== Bacteroides thetaiotaomicron BT_0657, DNA 3'-5' helicase [Q8AA08] ==

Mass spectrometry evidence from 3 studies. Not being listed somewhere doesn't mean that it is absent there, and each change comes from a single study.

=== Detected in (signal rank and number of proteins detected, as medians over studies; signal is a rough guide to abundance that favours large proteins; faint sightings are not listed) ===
• cultured cells [rank 1100 of 2100 (2 studies)]
• cultured cells (Bacteroides thetaiotaomicron with Agathobacter rectalis) [rank 1300 of 2000 (1 study)]

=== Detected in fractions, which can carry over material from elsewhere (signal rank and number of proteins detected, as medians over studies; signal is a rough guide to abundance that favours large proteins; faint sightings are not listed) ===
• cultured cells, membranes [rank 24 of 3200 (1 study)]

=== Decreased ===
• whole cells of Bacteroides thetaiotaomicron VPI-5482; rokA (glucokinase) deletion vs wild type: 1.5x (n=5)